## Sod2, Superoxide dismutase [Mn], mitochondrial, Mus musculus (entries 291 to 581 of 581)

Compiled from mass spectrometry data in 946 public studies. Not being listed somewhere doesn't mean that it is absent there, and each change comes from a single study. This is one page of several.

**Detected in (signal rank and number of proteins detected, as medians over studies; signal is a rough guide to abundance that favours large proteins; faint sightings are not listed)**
* C2C12 myoblasts: #760 of 1700 (1 study)
* naive CD4+ T cells: #890 of 2300 (2 studies, 830 to 960)
* lens fiber cells: #900 of 2300 (1 study)
* oocytes: #850 of 2000 (7 studies, 240 to 1300)
* cortical thymic epithelial cells: #1000 of 2900 (1 study)
* forepaw: #1100 of 3500 (1 study)
* MEF cells: #1400 of 5100 (1 study)
* Renca cells: #580 of 920 (1 study)
* CT26 cells: #890 of 2100 (1 study)
* CLU177 cells: #1200 of 4100 (1 study)
* RIL-175 cells: #850 of 1900 (1 study)
* ileum (Mus musculus with Schistosoma mansoni): #640 of 1100 (1 study)
* colon absorptive progenitor cells: #800 of 1600 (1 study)
* retinal progenitor cells: #1400 of 4700 (1 study)
* reticulocytes: #880 of 1900 (1 study)
* hematopoietic stem cells: #780 of 1500 (3 studies, 520 to 1100)
* B16-F10 cells: #1700 of 7400 (1 study)
* pre-B cells: #1100 of 3000 (2 studies, 790 to 1400)
* Paneth cells (Mus musculus with Salmonella enterica): #1400 of 4600 (1 study)
* cytotoxic T cells: #1700 of 6600 (5 studies, 1300 to 1800)
* cancer-associated fibroblasts: #1600 of 5500 (1 study)
* colon (Mus musculus with Citrobacter rodentium): #1400 of 4700 (1 study)
* pancreatic cancer organoids: #1500 of 5100 (1 study)
* leukemia stem cells: #1700 of 6100 (2 studies, 980 to 2300)
* lymph node T cells: #1800 of 7000 (1 study)
* head: #1600 of 5800 (1 study)
* embryonic cerebral cortex: #1700 of 6200 (2 studies, 1200 to 2200)
* Th17 cells: #1500 of 4600 (2 studies, 780 to 2200)
* LLC cells: #1600 of 5500 (1 study)
* aortic arch: #970 of 1900 (2 studies, 700 to 1200)
* Paneth cells: #1500 of 4600 (1 study)
* colon secretory progenitor cells: #760 of 1100 (1 study)
* LSK hematopoietic stem and progenitor cells: #880 of 1500 (1 study)
* colon crypt stem cells: #910 of 1600 (1 study)
* lens: #1300 of 3100 (2 studies, 1200 to 1400)
* B16 cells: #1800 of 5600 (1 study)
* bone marrow pro/pre-B cells: #1600 of 4200 (1 study)
* splenic CD4+ T cells: #990 of 1700 (1 study)
* dentate gyrus: #1500 of 3800 (2 studies, 1200 to 1800)
* posterior presomitic mesoderm: #2200 of 7400 (1 study)
* anterior presomitic mesoderm: #2300 of 7500 (1 study)
* MPC3 cells: #1300 of 2500 (1 study)
* somites: #2300 of 7500 (1 study)
* neocortex: #1900 of 5100 (1 study)
* muscle satellite cells: #1400 of 2700 (1 study)
* liver endothelial cells: #1700 of 4100 (1 study)
* pancreatic ductal adenocarcinoma xenograft (Homo sapiens with Mus musculus): #1500 of 2800 (1 study)
* cortical neurons (Mus musculus with West Nile virus): #2100 of 4800 (1 study)
* mammary xenograft tumor (Homo sapiens with Mus musculus): #2700 of 8100 (1 study)
* tenocytes: #2400 of 6200 (1 study)
* nucleus pulposus: #2000 of 4300 (1 study)
* KPK cells: #2000 of 3700 (1 study)
* synovial fluid cells: #1900 of 3100 (1 study)
* ML-1 cells: #2800 of 7000 (1 study)
* peripheral nerve: #1900 of 2900 (1 study)
* KP-1 cells: #2100 of 3600 (1 study)
* bone marrow neutrophils: #2400 of 4000 (3 studies, 1400 to 2800)
* bone marrow monocytes: #2600 of 4100 (1 study)

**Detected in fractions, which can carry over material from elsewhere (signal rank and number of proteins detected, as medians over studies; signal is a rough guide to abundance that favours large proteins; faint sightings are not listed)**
* brown adipocytes, mitochondria: #26 of 3200 (1 study)
* kidney, mitochondria: #42 of 1100 (2 studies, 38 to 46)
* brain, mitochondria: #67 of 2400 (3 studies, 38 to 68)
* brain and spinal cord, myelin: #97 of 4400 (1 study)
* retina photoreceptor segments, photoreceptor segments: #83 of 3000 (1 study)
* primary hepatocytes, insoluble fraction: #86 of 2200 (1 study)
* cortical neuron soma, soma: #140 of 5800 (1 study)
* striatum, synaptic mitochondria: #61 of 1000 (1 study)
* brain, mitochondrial-derived vesicles: #36 of 330 (1 study)
* bone marrow, membranes: #180 of 8500 (1 study)
* synaptosomes: #96 of 2300 (2 studies, 95 to 98)
* skeletal muscle, mitochondria: #59 of 680 (2 studies, 58 to 60)
* heart, mitochondria: #72 of 990 (14 studies, middle half 58 to 96)
* brown adipose tissue, mitochondria: #82 of 1100 (7 studies, 40 to 150)
* inferior colliculus, synaptosome-enriched P2 fraction: #170 of 4700 (1 study)
* retina, membranes: #160 of 4200 (1 study)
* brain microvessels, microvascular fragments: #260 of 9100 (1 study)
* striatum, synaptosomes: #240 of 7800 (1 study)
* striatum, synaptic membranes: #150 of 2700 (2 studies, 130 to 180)
* liver, mitochondria: #120 of 1500 (8 studies, middle half 73 to 170)
* cerebellar neurons, axons: #100 of 1100 (1 study)
* hippocampus, cytosol: #270 of 7800 (1 study)
* kidney tubular epithelial cells, mitochondria: #120 of 1400 (1 study)
* mesothelial cells, membranes: #250 of 6000 (1 study)
* kidney, nuclear extract: #280 of 7200 (1 study)
* cerebral cortex, synaptic membranes: #110 of 1100 (1 study)
* liver, cytoplasm: #270 of 6600 (1 study)
* gonadal white adipocytes, culture medium: #280 of 6900 (1 study)
* primary hepatocytes, culture medium: #180 of 2900 (1 study)
* triceps brachii muscle, soluble fraction: #94 of 720 (1 study)
* hippocampus, synaptosomes: #220 of 3900 (6 studies, 72 to 450)
* cerebral cortex, synaptosomes: #280 of 6400 (2 studies, 110 to 460)
* heart, membranes: #230 of 3800 (2 studies, 190 to 270)
* heart left ventricle, soluble fraction: #230 of 3800 (1 study)
* skeletal muscle, soluble fraction: #210 of 3100 (1 study)
* hippocampus, P2 membrane fraction: #200 of 2900 (1 study)
* skeletal muscle, cytosol: #160 of 1500 (1 study)
* cortical neuron neurites, neurites: #280 of 4500 (1 study)
* brain, synaptic vesicles: #240 of 3100 (1 study)
* small intestinal epithelial cells, membranes: #350 of 6400 (1 study)
* brain, myelin: #110 of 600 (4 studies, 83 to 380)
* bone marrow neutrophils, neutrophil extracellular traps (Mus musculus with SFTS virus): #300 of 4200 (1 study)
* brain, synaptosomes: #200 of 1800 (1 study)
* dental epithelium, nucleus: #220 of 2000 (1 study)
* heart, decellularized extracellular matrix: #260 of 2600 (1 study)
* hepatic stellate cells, membranes: #320 of 3900 (1 study)
* gastrocnemius muscle, soluble fraction: #340 of 4300 (1 study)
* striatum synaptosomes, synaptosomes: #260 of 2500 (1 study)
* cortical cultures, culture medium: #260 of 2500 (1 study)
* lung, soluble fraction: #230 of 1900 (1 study)
* cortical cultures, culture medium (Mus musculus with Human alphaherpesvirus 1): #300 of 2600 (1 study)
* cerebral cortex, cytosol: #550 of 8200 (1 study)
* brain, nucleus: #340 of 3100 (1 study)
* retina outer nuclear layer, outer nuclear layer: #350 of 3200 (1 study)
* cortical neurons, axons: #210 of 1100 (1 study)
* hepatocytes, culture medium: #240 of 1400 (1 study)
* hippocampus, soluble fraction: #250 of 1500 (1 study)
* brain, synaptoneurosomes: #430 of 4300 (1 study)
* cerebral cortex, synaptoneurosomes: #510 of 5500 (2 studies, 130 to 880)
* lung, insoluble fraction: #310 of 2000 (1 study)
* liver, membranes: #440 of 3500 (1 study)
* Neuro-2a cells, soluble fraction: #270 of 1300 (1 study)
* brain, extracellular vesicles: #270 of 1300 (3 studies, 230 to 460)
* frontal cortex, synaptosomes: #430 of 3000 (1 study)
* embryonic stem cells, nucleus: #530 of 4200 (1 study)
* bone marrow-derived macrophages, culture medium: #280 of 1200 (1 study)
* liver, nuclear extract: #730 of 6500 (1 study)
* brain, membranes: #590 of 3700 (4 studies, 60 to 1100)
* cerebellum, synaptic membranes: #570 of 3000 (1 study)
* prefrontal cortex, synaptic membranes: #580 of 3100 (1 study)
* embryonic fibroblasts, membranes: #700 of 3700 (1 study)
* lung, nuclear extract: #990 of 7400 (1 study)
* kidney, extracted fraction: #570 of 2300 (1 study)
* stem cells, chromatin: #880 of 4300 (1 study)
* intestinal organoids, mitochondria: #700 of 2700 (1 study)
* hippocampus, FACS-sorted mossy fiber synaptosomes: #670 of 2400 (1 study)
* small intestinal epithelial cells, cytosol: #980 of 4900 (1 study)
* iKras PDAC cells, OOPS organic phase: #750 of 2800 (1 study)
* hippocampus, synaptic membranes: #780 of 2900 (1 study)
* spinal cord, insoluble fraction: #900 of 3800 (1 study)
* embryonic stem cells, cytosol: #880 of 3300 (1 study)
* T-cell blasts, T-cell immunological synaptosomes: #890 of 3300 (1 study)
* primary myoblasts, cytoplasm: #990 of 3800 (1 study)
* astrocytes, culture medium: #1000 of 3400 (1 study)
* C2C12 cells, cytoplasm: #1500 of 6900 (1 study)
* bone marrow, cytoplasm: #1700 of 7300 (1 study)

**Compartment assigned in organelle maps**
* mitochondrion: cortical neurons, liver, E14TG2a cells, RAW264.7 cells

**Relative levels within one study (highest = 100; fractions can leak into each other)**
* heart mitochondria 100, brown adipose tissue mitochondria 65, kidney mitochondria 49, liver mitochondria 44
* left ventricle 100, right ventricle 93, left atrium 20, right atrium 16
* heart 100, kidney 77, cerebellum 64, liver 62, down to spleen 31
* kidney 100, lung 45, spleen 3, thymus 2
* cultured microglia 100, microglia 49, BV-2 cells 48
* kidney 100, liver 67, brain 54
* heart 100, skeletal muscle 34, kidney 22, brain 22, down to spleen 2
* dorsal spinal cord 100, sciatic nerve 62, dorsal root ganglion 36, paw skin 13
* fractions of 4T1 cells: motile vesicles 100, blebbisomes 16, 2800 g pellet 12, large extracellular vesicles 2, down to small extracellular vesicles 1

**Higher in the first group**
* 3T3-L1 adipocytes differentiated in culture; Lactobacillus reuteri lysate vs untreated, day 2 of differentiation: 2.6x (n=4)
* 3T3-L1 adipocytes differentiated in culture; Lactobacillus reuteri lysate vs untreated, day 8 of differentiation: 1.9x (n=4)
* secreted proteins in concentrated culture supernatant of mouse 9091 pancreatic cancer cells; trametinib plus nintedanib (3 days) vs untreated: 1.9x (n=3)
* secreted proteins in concentrated culture supernatant of mouse 9091 pancreatic cancer cells; trametinib plus nintedanib (7 days) vs untreated: 4.9x (n=3)
* adipocyte-derived extracellular vesicles from epididymal white adipose tissue of male C57BL/6J mice, isolated by ultracentrifugation; obese vs lean mice, ultracentrifugation-isolated AdEVs: 2x (n=4)
* primary B cells from mouse lymph nodes; MYCi361 vs untreated, both activated: 1.5x (n=3)
* splenic CD23+ B cells from mice, purified and stimulated in vitro; TLR9 ligand added vs none, in Rock1 knockout B cells stimulated with anti-IgM and anti-CD40: 1.4x (n=4)
* biceps femoris muscle of young mice; voluntary wheel running vs sedentary, male mice at ZT4: 1.7x (n=3)
* blastocysts from C57BL/6J female x PWK/PhJ male mice, cultured in vitro from 8-cell embryos vs full-grown oocytes of C57BL/6J female mice; blastocyst vs full-grown oocyte: 3.9x (n=2)
* cytoplasmic fraction of bone marrow cells from INR leukemic mice co-cultured with bone marrow endothelial cells; Compound 27 Elovl1 inhibitor (5 days) vs vehicle: 1.5x (n=3)
* bone marrow-derived macrophages from mice; LPS (24 h) vs untreated, wild type: 4.5x (n=3)
* bone marrow-derived macrophages from mice; LPS (48 h) vs untreated, wild type: 8.4x (n=3)
* bone marrow-derived macrophages of C57BL/6 mice differentiated in culture with CSF1; LPS vs untreated: 1.6x (n=3)
* conditioned medium (secretome) of cultured wild-type mouse bone marrow-derived macrophages; M1 polarisation vs M0, wild-type macrophages: 4.6x (n=4)
* conditioned medium (secretome) of cultured c-Rel knockout mouse bone marrow-derived macrophages; M1 polarisation vs M0, c-Rel knockout macrophages: 2.7x (n=4)
* bone marrow-derived macrophages differentiated in vitro with M-CSF from C57BL/6J mice; LPS (10 ng/ml, 24 h) vs untreated: 2.9x (n=4)
* bone marrow-derived macrophages from C57BL/6 mice differentiated in culture with M-CSF; PGN4.9 nanoadjuvant vs no nanoadjuvant, in IL-4-polarised macrophages: 1.5x (n=3)
* brain of C57BL/6J mice; 4 weeks vs 1 week of age: 4.2x (n=9)
* primary CD4+ T cells from mice transduced with an empty vector; CD3/CD28 activation for 48 h vs non-stimulated, empty vector: 1.6x (n=4)
* cerebrospinal fluid of 3-month-old C57BL/6J mice; pexidartinib (PLX3397) microglia depletion vs untreated control: 1.8x (n=9)
* mouse embryonic fibroblasts and early iPSC colonies during reprogramming with Yamanaka factors; CYLD-deficient vs wild-type, day 3 of reprogramming: 2.1x (n=3)
* mouse embryonic fibroblasts and early iPSC colonies during reprogramming with Yamanaka factors; day 3 vs day 0 of reprogramming, CYLD-deficient: 1.7x (n=3)
* immortalized mouse embryonic fibroblasts; Lonp1 siRNA knockdown (48 h) vs non-targeting siRNA: 1.7x (n=3)
* 46C mouse embryonic stem cells; 2i + LIF medium vs serum + LIF medium: 1.7x (n=2)
* immortalized adult-derived mouse microglial (IMG) cells; LPS (24 h) vs untreated, in wild type cells: 3.4x (n=3)
* immortalized adult-derived mouse microglial (IMG) cells; LPS (24 h) vs untreated, in Kdm5b knockout cells: 3x (n=3)
* immortalised bone marrow-derived macrophages (iBMDM) from mice, control sgRNA; LPS (12 h) vs untreated: 1.5x (n=4)
* immortalized bone-marrow-derived macrophages from mice; Pam3CSK4 (100 ng/mL, 6 h) vs untreated: 2.5x (n=3)
* immortalized bone-marrow-derived macrophages from mice; extracellular Kdo2-lipid A (1 ng/mL, 24 h) vs untreated: 3.2x (n=3)
* immortalized bone-marrow-derived macrophages from mice; transfected Kdo2-lipid A (1 ng/mL, 24 h) vs untreated: 2.4x (n=3)
* immortalized bone-marrow-derived macrophages from mice; Pam3CSK4 priming then transfected Kdo2-lipid A vs untreated: 3.8x (n=3)
* immortalized mouse macrophages (wild type); LPS (24 h) vs untreated: 3.7x (n=3)
* immortalized mouse macrophages with CRISPR MARCKS knockout; LPS (24 h) vs untreated, in MARCKS knockout cells: 3.8x (n=3)
* mini-gut organoids grown from mouse Lgr5+ intestinal stem cells in Matrigel; differentiated enterocyte-like state (Wnt inhibition with IWP-2) vs crypt-like state (Wnt stimulation with CHIR99021): 1.7x (n=3)
* culture medium of mini-gut organoids grown from mouse Lgr5+ intestinal stem cells; differentiated enterocyte-like state (Wnt inhibition with IWP-2) vs crypt-like state (Wnt stimulation with CHIR99021): 2.1x (n=2)
* mini-gut organoids grown in Matrigel from mouse Lgr5+ intestinal stem cells; differentiated (Wnt inhibition, IWP-2) vs crypt-like (Wnt stimulation, CHIR99021): 1.7x (n=3)
* J774.2 mouse macrophage cells; Mycobacterium tuberculosis infection (MOI 5, 24 h) vs uninfected: 3x (n=3)
* kidney of C57BL/6J mice; 4 weeks vs 1 week of age: 5.4x (n=10)
* whole lenses of postnatal day 30 C57BL/6J mice vs whole lenses of postnatal day 1 C57BL/6J mice; postnatal day 30 vs postnatal day 1, wild type: 1.5x (n=3)
* liver of male C57BL/6 mice; NPLC0393 vs no NPLC0393, both with CCl4: 1.3x (n=3)
* liver tissue of adult male C57BL/6N mice on a high-fat diet; IMT vs vehicle, both on a high-fat diet: 1.7x (n=3)
* liver of C57BL/6J mice; 4 weeks vs 1 week of age: 2.7x (n=10)
* mouse macrophages in culture; Neisseria OMVs (50 µg/mL, 24 h) vs PBS: 2.9x (n=3)
* macrophages differentiated in culture from mouse Hoxb8 progenitors with M-CSF; LPS (100 ng/ml, 24 h) vs untrained: 3.7x (n=4)
* macrophages differentiated in culture from mouse Hoxb8 progenitors with M-CSF; poly(I:C) (10 µg/ml, 24 h) vs untrained: 2.9x (n=4)
* matrix vesicles isolated from extracellular matrix of MC3T3-E1 mouse osteoblast cultures; day 21 vs day 7 of osteogenic differentiation: 5.8x (n=3)
* MutuDC dendritic cell line from mouse; CpG vs mock: 1.7x (n=3)
* mouse NIH-3T3 fibroblasts; valinomycin with oleic acid vs valinomycin alone: quantified only in Valinomycin + oleic acid (n=3)
* primary hepatocytes isolated from liver of adult male C57BL/6NTac mice and 2D-cultured vs liver of adult male C57BL/6NTac mice; 24 h 2D culture of primary hepatocytes vs whole liver: 1.8x (n=8)
* mouse RAW264.7 macrophage cell line; IFN-γ and LPS (24 h) vs untreated: 2.1x (n=3, technical repeats)
* RAW264.7-Dox-Cas9 mouse macrophage cells with Cas9 induced by doxycycline; LPS vs untreated, in ROSA control knockout cells: 1.6x (n=3)
* mouse RAW 264.7 macrophage cells; LPS (24 h) vs untreated: 1.6x (n=3)
* subcutaneous white adipose tissue of male C57BL/6J mice; cold (5 °C) vs thermoneutral (30 °C), 3 weeks: 3.9x (n=5)
* visceral white adipose tissue of adult male C57BL/6 mice; high-fat diet vs control diet: 1.5x (n=6)

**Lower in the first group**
* conditioned medium of lethally irradiated mouse 3T3-J2 fibroblast feeder cells; low-quality vs standard-quality feeder layer, medium at 6 h: 3.3x (n=3)
* primary B cells from mouse lymph nodes; activated vs naive: 1.6x (n=3)
* B cells purified from lymph nodes of adult C57BL/6 mice; anti-CD40 + IL-4 (40 h) vs naive: 1.8x (n=3)
* B cells purified from lymph nodes of adult C57BL/6 mice; anti-IgM (40 h) vs naive: 2.3x (n=3)
* B cells purified from lymph nodes of adult C57BL/6 mice; anti-IgM + anti-CD40 (40 h) vs naive: 2.3x (n=3)
* B cells purified from lymph nodes of adult C57BL/6 mice; anti-IgM + anti-CD40 + IL-4 (40 h) vs naive: 2.3x (n=3)
* B cells purified from lymph nodes of adult C57BL/6 mice; anti-IgM + IL-4 (40 h) vs naive: 2.6x (n=3)
* myelin purified from brains of mice; Fa2h knockout vs wild type, at 13 months of age: 1.5x (n=3)
* naive CD4 T cells sorted from lymph nodes of mice; Cct8 knockout vs wild type, resting: 3.1x (n=3)
* CD8+ T cells from wild-type mice; CD3/CD28 stimulation for 48 h vs not stimulated, Foxk1 knockout: 1.7x (n=4)
* cochleae of male BALB/c mice vs cochleae of adult male BALB/c mice; neonatal vs normal-hearing adult: 2.1x (n=3)
* EpCAM+ colonic epithelial cells sorted from distal colon of C57BL/6 mice; wild-type C. rodentium-attached cells (6 dpi) vs uninfected: 1.8x (n=3)
* EpCAM+ colonic epithelial cells sorted from distal colon of C57BL/6 mice; CRM12 C. rodentium-attached cells (6 dpi) vs uninfected: 1.5x (n=3)
* in vitro activated cytotoxic T lymphocytes from mouse, maintained in IL-2; Usp30 knockout vs wild type, IL-2 maintained: 2.4x (n=4)
* in vitro activated cytotoxic T lymphocytes from mouse, maintained in IL-2; Usp30 knockout vs wild type, both restimulated with anti-CD3 for 4.5 h: 2.5x (n=4)
* in vitro activated cytotoxic T lymphocytes from mouse, maintained in IL-2; Usp30 knockout vs wild type, both restimulated with anti-CD3 for 4.5 h plus cycloheximide: 2.6x (n=4)
* mouse embryonic stem cells (E14TG2a) differentiated towards epiblast-like cells; 24 h of epiblast-like cell induction vs untreated: 1.5x (n=4)
* mouse embryonic stem cells (E14TG2a) differentiated towards epiblast-like cells; 48 h of epiblast-like cell induction vs untreated: 2.3x (n=4)
* mouse embryonic stem cells (E14TG2a) differentiated towards epiblast-like cells; 72 h of epiblast-like cell induction vs untreated: 3x (n=4)
* mouse E14Tg2a embryonic stem cells; epiblast-like stem cells (72 h) vs 2iL ground state: 1.5x (n=3)
* mouse E14Tg2a embryonic stem cells; 2iL to serum/LIF for 7 days vs 2iL: 1.6x (n=3)
* epiblast-like cells differentiated for 48 h from mouse J1 embryonic stem cells vs naive mouse J1 embryonic stem cells cultured in 2i/LIF; epiblast-like cells (48 h differentiation) vs naive embryonic stem cells, both wild type: 2.5x (n=3)
* epididymal visceral white adipose tissue of mice; 4 weeks high-fat diet then 4 weeks chow vs 8 weeks regular chow: 1.6x (n=5)
* mouse embryonic stem cell-derived gastruloids; 48 h vs 0 h: 1.6x (n=3)
* mouse embryonic stem cell-derived gastruloids; 72 h vs 0 h: 1.7x (n=3)
* mouse embryonic stem cell-derived gastruloids; 96 h vs 0 h: 2.4x (n=3)
* mouse embryonic stem cell-derived gastruloids; 120 h vs 0 h: 3.8x (n=3)
* medium conditioned for 24 h by gonadal white adipose tissue adipocytes from high-fat-diet-fed mice; medium from Atg7 knockout adipocytes vs medium from wild type adipocytes, both on high-fat diet: 1.5x (n=4)
* heart tissue of mice; heterozygous Chchd10 mutant knock-in vs wild type: 1.4x (n=4)
* hearts of mice; Rbm20-R636Q homozygous (DCM) vs wild type, both given PBS: 1.4x (n=4)
* NP-40 soluble fraction of left ventricles of 14-17 week old mice; Rbm20 P635L knock-in vs wild type: 1.3x (n=6)
* NP-40 soluble fraction of left ventricles of 14-17 week old mice; Rbm20 R636Q knock-in vs wild type: 1.7x (n=6)
* Hoxb8-immortalized myeloid progenitors from C57BL/6 mice differentiated into macrophages in culture; CCDC134 knockout vs control sgRen: 1.6x (n=4)
* immortalized bone-marrow-derived macrophages from mice; extracellular lipid IVa vs extracellular Kdo2-lipid A (1 ng/mL, 24 h): 4.1x (n=3)
* intestinal epithelial cells isolated from the colon of mice; wild-type Citrobacter rodentium infection vs uninfected: 1.7x (n=2)
* kidney of adult mice; unilateral ureteral obstruction vs sham operation: 4.3x (n=5)
* mitochondria isolated from liver of adult C3H/HeJ mice; DEN-induced tumor vs nontumor tissue of DEN-treated mice: 2.1x (n=9)
* liver of BALB/c nude mice; SEKI melanoma xenograft cachexia vs tumour-free controls, females: 1.3x (n=2)
* liver of BALB/c nude mice; SEKI melanoma xenograft cachexia vs tumour-free controls, males: 1.3x (n=2)
* liver of male C57BL/6 mice; CCl4 vs olive oil control: 1.5x (n=3)
* liver of mice; advanced NASH (fibrotic) vs normal: 1.6x (n=8)
* lung of adult C57BL/6J mice; bleomycin (21 days) vs PBS, in wild type: 1.3x (n=3)
* naive CD4+ T cells purified from spleens of mice; 24 h activation with anti-CD3/CD28 vs resting, young mice: 1.5x (n=3)
* mouse NIH-3T3 fibroblasts; valinomycin vs vehicle: quantified only in DMSO control (n=3)
* right ventricle of mice; Pkp2 conditional knockout vs control: 1.5x (n=5)
* right ventricle of adult mice; high-fat diet, L-NAME and chronic hypoxia vs standard chow diet: 1.5x (n=4)
* sperm from the cauda epididymis of 8-week-old male mice; Tmem232 knockout vs wild type: 1.7x (n=3)
* flow-sorted splenic CD4+ T cells from Plasmodium chabaudi-infected mice at day 6 of infection; activated (CD11a-positive) vs control (CD11a-negative) CD4+ T cells, in wild-type mice: 2.6x (n=3)
* flow-sorted splenic CD4+ T cells from Plasmodium chabaudi-infected mice at day 6 of infection; activated (CD11a-positive) vs control (CD11a-negative) CD4+ T cells, in P2rx7 knockout mice: 2.7x (n=3)
* 24 h urine collections from adult LRP2(fl/fl);apoE-Cre mice; proximal tubule megalin deletion vs Cre-negative control, before cardiac arrest and CPR: 2.3x (n=2)

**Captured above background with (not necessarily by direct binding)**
* APEX2 proximity-labelling streptavidin pull-downs from mouse C2C12 myoblasts; Twinkle-APEX2 vs empty vector: quantified only in Twinkle-APEX2 (n=3)
* APEX2 proximity-labelling streptavidin pull-downs from mouse C2C12 myoblasts; Twinkle-K320E-APEX2 vs empty vector: quantified only in K320E-APEX2 (n=3)
* phagosome lumen proximity-labeling pull-downs from immortalized mouse bone marrow-derived macrophages; HRP-coated E. coli phagosome labeling vs unlabeled E. coli control: quantified only in HRP E. coli (n=3)
* streptavidin pull-downs of mitochondrial proximity-labeled proteins from dissociated kidney cells of healthy C57BL/6 mice; photocatalyst CAT-S labeling vs no-catalyst control: 4.3x (n=3)
* antibody-guided proximity-labeling pull-downs from mouse RAW264.7 macrophage cells; SSBP1 antibody vs PABPC1 antibody: 2.8x (n=3)

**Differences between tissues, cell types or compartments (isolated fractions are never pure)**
* extracellular vesicles from mouse 4T1 breast cancer cells; MoVes vs small EVs: 880x higher (n=3)
* extracellular vesicles from mouse 4T1 breast cancer cells; MoVes vs large EVs: 50x higher (n=3)
* Mus musculus brain; pericentric heterochromatin vs whole nuclei, brain: quantified only in brain nuclei (n=3)
* Mus musculus; isolated brain endothelial cells vs full brain tissue: 1.8x lower (n=4)
* Mus musculus; dentate gyrus granule cells vs CA pyramidal cells: 1.5x lower (n=2)
* Mus musculus; dorsal spinal cord vs dorsal root ganglia: 2.9x higher (n=6)
* FACS-sorted cells from mouse embryonic stem cell-derived gastruloids; BFP-positive vs reporter-negative cells: 3x higher (n=3)
* Mus musculus mitochondria; heart vs brown adipose tissue: 1.6x higher (n=5)
* Mus musculus; heart vs skeletal muscle: 1.9x higher (n=4)
* Mus musculus; kidney vs brain: 1.8x higher (n=2)
* Mus musculus nuclear extract; kidney vs liver, ZT4: 3x higher (n=3)
* Mus musculus nuclear extract; kidney vs liver, ZT7: 4x higher (n=3)
* Mus musculus; abscess vs cortex, 4 days post infection: 2.5x lower (n=3)
* heart tissue of mice; left atrium vs left ventricle: 4.9x lower (n=3)
* Mus musculus mitochondria; liver vs heart: 2.3x lower (n=5)
* Mus musculus liver; pericentric heterochromatin vs whole nuclei, liver: quantified only in liver nuclei (n=3)
* Mus musculus; lung vs kidney: 2.6x lower (n=3)
* Mus musculus nuclear extract; lung vs liver, ZT7: 1.8x higher (n=3)
* Mus musculus nuclear extract; lung vs liver, ZT10: 2.8x lower (n=3)
* mouse neural stem cells; nucleus vs whole cell input: 1.5x lower (n=4)
* Mus musculus; pDC vs cDC2: 2.1x higher (n=4)
* Mus musculus; podocytes vs endothelial cells: 1.5x higher (n=5)
* Mus musculus; outer nuclear layer vs photoreceptor segments, in control mice: 5.6x lower (n=6)
* heart tissue of mice; right atrium vs right ventricle: 5.6x lower (n=3)
* myosin-heavy-chain-immunolabeled, laser-microdissected skeletal muscle fibers from soleus and tibialis anterior of wild-type mice; type IIx vs type I fibers: 2.5x higher (n=13)
* myosin-heavy-chain-immunolabeled, laser-microdissected skeletal muscle fibers from soleus and tibialis anterior of wild-type mice; type IIx vs type IIb fibers: 3x higher (n=13)
* Mus musculus T-cell blasts; exosomes vs parental cell lysate: 2.2x higher (n=3)
* Mus musculus T-cell blasts; exosomes vs parental cell lysate: 5.1x lower (n=3)